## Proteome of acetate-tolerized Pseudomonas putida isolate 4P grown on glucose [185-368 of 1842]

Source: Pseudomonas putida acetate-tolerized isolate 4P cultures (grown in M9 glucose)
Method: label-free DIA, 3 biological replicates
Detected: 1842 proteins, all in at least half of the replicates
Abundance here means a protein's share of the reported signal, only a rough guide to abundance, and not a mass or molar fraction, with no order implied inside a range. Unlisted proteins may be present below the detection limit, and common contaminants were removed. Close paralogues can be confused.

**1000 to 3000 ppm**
acpP (Acyl carrier protein) [Q88LL5]
ahpC (Alkyl hydroperoxide reductase, C subunit) [Q88K52]
argS (Arginine--tRNA ligase) [Q88CU1]
carA (Carbamoyl phosphate synthase small chain) [Q88DU5]
clpA (ATP-dependent Clp protease, ATP-binding subunit ClpA) [Q88FS5]
cynT (Carbonic anhydrase) [Q88RM9]
cyoA (Cytochrome o ubiquinol oxidase, subunit II) [Q88PN7]
dapB (4-hydroxy-tetrahydrodipicolinate reductase) [Q88DU4]
davT (5-aminovalerate aminotransferase DavT) [Q88RB9]
dnaN (Beta sliding clamp) [P0A120]
efp (Elongation factor P) [Q88LS0]
fabB (3-oxoacyl-(Acyl-carrier-protein) synthase I) [Q88FC3]
fabV (Enoyl-[acyl-carrier-protein] reductase [NADH]) [Q88E33]
frr (Ribosome-recycling factor) [Q88MH7]
guaB (Inosine-5'-monophosphate dehydrogenase) [Q88P22]
hisD (Histidinol dehydrogenase) [P59400]
hslU (ATP-dependent protease ATPase subunit HslU) [Q88D27]
hupN (DNA-binding protein HU, form N) [Q88P78]
icd (Isocitrate dehydrogenase) [Q88FS2]
ilvE (Branched-chain-amino-acid aminotransferase) [Q88H54]
leuD (3-isopropylmalate dehydratase small subunit) [Q88LE7]
mqo1 (Probable malate:quinone oxidoreductase 1) [Q88PU7]
mreB (Rod shape-determining protein MreB) [Q88PB7]
ndk (Nucleoside diphosphate kinase) [Q88PK1]
oprB-1 (Porin B) [Q88P34]
oprE (Porin E) [Q88R99]
pepA (Probable cytosol aminopeptidase) [Q88P73]
pgi2 (Glucose-6-phosphate isomerase 2) [Q88DW7]
pgk (Phosphoglycerate kinase) [Q88D64]
ppiB (Peptidyl-prolyl cis-trans isomerase) [Q88IU6]
PP_0258 (LysM domain protein) [Q88R76]
PP_0680 (ATP-dependent protease, putative) [Q88Q18]
PP_1099 (Cold-shock domain family protein) [Q88NV5]
PP_1157 (Acetolactate synthase, catabolic, putative) [Q877U6]
PP_1791 (Aldolase/synthase, putative) [Q88LY5]
PP_3379 (Epimerase KguE, putative) [Q88HH8]
PP_3662 (Decarboxylase family protein) [Q88GQ6]
PP_3691 (DNA helicase-related protein) [Q88GN0]
PP_3777 (Methyltransferase domain-containing protein) [Q88GE7]
PP_3783 (Syringomycin biosynthesis enzyme 2) [Q88GE1]
prlC (Oligopeptidase A) [Q88RN3]
purF (Amidophosphoribosyltransferase) [Q88LD5]
purM (Phosphoribosylformylglycinamidine cyclo-ligase) [Q88MA9]
rapA (RNA polymerase-associated protein RapA) [Q88NR0]
ribH (6,7-dimethyl-8-ribityllumazine synthase) [Q88QH6]
rplQ (Large ribosomal subunit protein bL17) [Q88QL0]
rpsN (Small ribosomal subunit protein uS14) [Q88QM2]
rpsT (Small ribosomal subunit protein bS20) [Q88Q95]
sdhB (Succinate dehydrogenase, iron-sulfur protein) [Q88FA8]
secD (Protein translocase subunit SecD) [Q88PL5]
secY (Protein translocase subunit SecY) [Q88QL5]
serS (Serine--tRNA ligase) [Q88FT2]
sodB (Superoxide dismutase [Fe]) [Q88PD5]
suhB (Extragenic suppressor protein SuhB) [Q88PL2]
thrC (Threonine synthase) [Q88MU7]
thrS (Threonine--tRNA ligase) [Q88K27]
topA (DNA topoisomerase 1) [Q88KZ9]
tyrB-2 (Aromatic-amino-acid aminotransferase) [Q88GX7]
vacB (Ribonuclease R) [Q88DE6]

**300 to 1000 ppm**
accA (Acetyl-coenzyme A carboxylase carboxyl transferase subunit alpha) [Q88MG4]
accD (Acetyl-coenzyme A carboxylase carboxyl transferase subunit beta) [Q88LD9]
acsA1 (Acetyl-coenzyme A synthetase 1) [Q88EH6]
argD (Acetylornithine aminotransferase) [P59319]
aroF-1 (Phospho-2-dehydro-3-deoxyheptonate aldolase) [Q88KG6]
asd (Aspartate-semialdehyde dehydrogenase) [Q88LE4]
atpH (ATP synthase subunit delta) [Q88BX1]
bamA (Outer membrane protein assembly factor BamA) [Q88MH2]
bamB (Outer membrane protein assembly factor BamB) [Q88PJ4]
braC (Branched-chain amino acid ABC transporter, periplasmic amino acid-binding protein) [Q88NR4]
cspA-2 (Cold shock protein CspA) [Q88K29]
cyoB (Cytochrome o ubiquinol oxidase, subunit I) [Q88PN6]
cysD (Sulfate adenylyltransferase subunit 2) [Q88NA9]
cysS (Cysteine--tRNA ligase) [Q88IU4]
dacA (D-alanyl-D-alanine carboxypeptidase) [Q88DM2]
dapA (4-hydroxy-tetrahydrodipicolinate synthase) [Q88NH2]
dnaJ (Chaperone protein DnaJ) [Q88DU3]
fabF (3-oxoacyl-[acyl-carrier-protein] synthase 2) [Q88LL4]
fabG (3-oxoacyl-(Acyl-carrier-protein) reductase) [Q88LL6]
ffh (Signal recognition particle protein) [Q88MV7]
fpvA (Outer membrane ferripyoverdine receptor) [Q88F81]
gatA (Glutamyl-tRNA(Gln) amidotransferase subunit A) [Q88PB9]
gatB (Aspartyl/glutamyl-tRNA(Asn/Gln) amidotransferase subunit B) [Q88PC0]
gcvP1 (Glycine dehydrogenase (decarboxylating) 1) [Q88P65]
gdhA (Glutamate dehydrogenase) [Q88Q23]
glcB (Malate synthase G) [Q88QX8]
glmM (Phosphoglucosamine mutase) [Q88DV3]
glmU (Bifunctional protein GlmU) [Q88BX6]
glnS (Glutamine--tRNA ligase) [Q88IU5]
gltX (Glutamate--tRNA ligase) [Q88LF6]
gntP (Gluconate transporter) [Q88HE3]
gnuK (Gluconokinase) [Q88HE4]
gpmI (2,3-bisphosphoglycerate-independent phosphoglycerate mutase) [Q88CX4]
hemL (Glutamate-1-semialdehyde 2,1-aminomutase) [Q88DP0]
hisA (1-(5-phosphoribosyl)-5-[(5-phosphoribosylamino)methylideneamino] imidazole-4-carboxamide isomerase) [Q88R42]
hisC (Histidinol-phosphate aminotransferase) [Q88P86]
hisS (Histidine--tRNA ligase) [Q88PJ6]
hisZ (ATP phosphoribosyltransferase regulatory subunit) [Q88DD7]
hom (Homoserine dehydrogenase) [Q88MU8]
hscA (Chaperone protein HscA homolog) [Q88PK4]
ilvN (Acetolactate synthase, small subunit) [Q88DY9]
ispB (Octylprenyl diphosphate synthase) [Q88Q11]
kguK (2-ketogluconate kinase) [Q88HH9]
lepA (Elongation factor 4) [Q88MY7]
lon-1 (Lon protease) [Q88MX5]
lptE (LPS-assembly lipoprotein LptE) [Q88DN0]
lpxC (UDP-3-O-acyl-N-acetylglucosamine deacetylase) [Q88N71]
metH (5-methyltetrahydrofolate--homocysteine methyltransferase) [Q88KB5]
mfd (Transcription-repair-coupling factor) [Q88KZ1]
minD (Site-determining protein) [Q88M42]
mmsA-2 (Methylmalonate semialdehyde dehydrogenase) [Q88E01]
nrdB (Ribonucleoside-diphosphate reductase subunit beta) [Q88NN0]
nuoF (NADH dehydrogenase I, F subunit) [Q88FH3]
oprD (Porin D) [Q88NK1]
oprQ (Outer membrane protein OprE3) [Q88R66]
pmbA (PmbA protein) [Q88PA8]
ppa (Inorganic pyrophosphatase) [Q88QF6]
ppk (Polyphosphate kinase) [Q88CG4]
PP_0154 (Acetyl-CoA hydrolase/transferase family protein) [Q88RH5]
PP_0227 (Cysteine ABC transporter, periplasmic cysteine-binding protein, putative) [Q88RA6]
PP_0245 (S1 RNA binding domain protein) [Q88R88]
PP_0287 (AsmA domain-containing protein) [Q88R47]
PP_0570 (Extracellular protein, putative) [Q88QC4]
PP_0586 (Heavy metal translocating P-type ATPase) [Q88QA8]
PP_0693 (Chromosome partitioning protein ParA) [Q88Q05]
PP_0766 (DUF1329 domain-containing protein) [Q88PT2]
PP_0817 (Aminotransferase, class I) [Q88PN2]
PP_0864 (Ornithine decarboxylase, putative) [Q88PI6]
PP_1071 (Amino acid ABC transporter, periplasmic amino acid-binding protein) [Q88NY2]
PP_1210 (DNA-binding stress protein, putative) [Q88NJ7]
PP_1238 (Lipoprotein, putative) [Q88NH1]
PP_1246 (Conserved domain protein) [Q88NG3]
PP_1325 (Lipoprotein, putative) [Q88N87]
PP_1366 (Transcriptional regulator MvaT, P16 subunit) [Q88N50]
PP_1478 (Xenobiotic reductase, putative) [Q88MU0]
PP_1770 (3-phosphoshikimate 1-carboxyvinyltransferase) [Q88M05]
PP_1776 (Mannose-6-phosphate isomerase/mannose-1-phosphate guanylyltransferase) [Q88M00]
PP_2131 (ABC transporter, ATP-binding protein) [Q88L06]
PP_2304 (Peptidylprolyl isomerase) [Q88KI6]
PP_2336 (Aconitate hydratase, putative) [Q88KF4]
PP_2648 (Universal stress protein family) [Q88JK1]
PP_3106 (Uncharacterized protein) [Q88I93]
PP_3383 (Gluconate dehydrogenase, putative) [Q88HH5]
PP_3443 (Glyceraldehyde-3-phosphate dehydrogenase, putative) [Q88HB7]
PP_3785 (Uncharacterized protein) [Q88GD9]
PP_3786 (Aminotransferase) [Q88GD8]
PP_3988 (ATP-binding protein) [Q88FU4]
PP_4037 (Glutamate synthase, small subunit, putative) [Q88FQ1]
PP_4150 (Peptide ABC transporter, ATP-binding protein) [Q88FE7]
PP_4203 (Electron transfer flavoprotein-ubiquinone oxidoreductase, putative) [Q88F95]
PP_4220 (Non-ribosomal peptide synthetase domain protein, putative) [Q88F78]
PP_4684 (Aminoglycoside phosphotransferase domain-containing protein) [Q88DY4]
PP_4944 (Carbamoyltransferase, NodU family) [Q88D83]
PP_5303 (Endoribonuclease) [Q88C80]
PP_5395 (N(4)-bis(aminopropyl)spermidine synthase C-terminal domain-containing protein) [Q88BY9]
prc (Tail-specific protease prc) [Q88M55]
purC (Phosphoribosylaminoimidazole-succinocarboxamide synthase) [Q88NG9]
purD (Phosphoribosylamine--glycine ligase) [Q88DK2]
purT (Formate-dependent phosphoribosylglycinamide formyltransferase) [Q88MW1]
putA (Bifunctional protein PutA) [Q88D80]
pyrB (Aspartate carbamoyltransferase catalytic subunit) [Q88D30]
pyrC (Dihydroorotase) [Q88NW7]
rdgC (Recombination-associated protein RdgC) [Q88M72]
recA (Protein RecA) [Q88ME4]
relA (GTP pyrophosphokinase) [Q88MB8]
rmlA (Glucose-1-phosphate thymidylyltransferase) [Q88LZ3]
rmlB (dTDP-glucose 4,6-dehydratase) [Q88LZ1]
rpmF (Large ribosomal subunit protein bL32) [Q88LL9]
rpmG (Large ribosomal subunit protein bL33) [Q88CA0]
rpsR (Small ribosomal subunit protein bS18) [Q88DE9]
secB (Protein-export protein SecB) [Q88CX7]
serB (Phosphoserine phosphatase) [Q88DB8]
tolB (Tol-Pal system protein TolB) [P0A173]
tpx (Probable thiol peroxidase) [Q88GY0]
trpA (Tryptophan synthase alpha chain) [Q88RP7]
trpE (Anthranilate synthase, component I) [Q88QS1]
trpS (Tryptophan--tRNA ligase) [Q88NA1]
trx-2 (Thioredoxin) [Q88CG6]
trxB (Thioredoxin reductase) [Q88PR2]
ttgB (Probable efflux pump membrane transporter TtgB) [Q88N31]
tyrS (Tyrosine--tRNA ligase) [Q88QQ2]
upp (Uracil phosphoribosyltransferase) [Q88PV2]
yajC (Preprotein translocase, YajC subunit) [Q88PL6]
ydiJ (D-2-hydroxyglutarate dehydrogenase) [Q88EH0]
yidC (Membrane protein insertase YidC) [P0A140]